Title: Gallus gallus Uncharacterized protein (HNRNPR)

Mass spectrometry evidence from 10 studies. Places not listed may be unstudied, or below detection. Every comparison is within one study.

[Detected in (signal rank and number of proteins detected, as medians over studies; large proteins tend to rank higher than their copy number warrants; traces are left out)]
  chondrogenic micromass culture  rank 58 of 5900 (1 study)
  bursa of Fabricius (Gallus gallus with Reticuloendotheliosis virus)  rank 100 of 5600 (1 study)
  brain  rank 160 of 6300 (1 study)
  midbrain  rank 240 of 5800 (1 study)
  DT40 cells  rank 280 of 5100 (2 studies, 230 to 330)
  skeletal muscle  rank 220 of 1000 (1 study)
  liver  rank 620 of 3300 (2 studies, 440 to 800)
  embryonic fibroblasts  rank 780 of 2300 (1 study)

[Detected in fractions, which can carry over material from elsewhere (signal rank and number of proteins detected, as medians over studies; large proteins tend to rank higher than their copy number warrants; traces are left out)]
  DT40 cells, chromatin  rank 83 of 4200 (1 study)

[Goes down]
  chondrogenic micromass cultures from chicken embryonic limb bud chondroprogenitor cells | day 15 vs day 1 of chondrogenic culture | 1.5-fold (n=3)
  chondrogenic micromass cultures from chicken embryonic limb bud chondroprogenitor cells | day 6 vs day 1 of chondrogenic culture | 2.3-fold (n=3)

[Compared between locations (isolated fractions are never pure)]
  Gallus gallus embryo cells | migrasomes (collagen) vs cell body | 2.6-fold lower (n=3)
  Gallus gallus embryo cells | migrasomes (trypsin) vs cell body | 2.6-fold lower (n=2)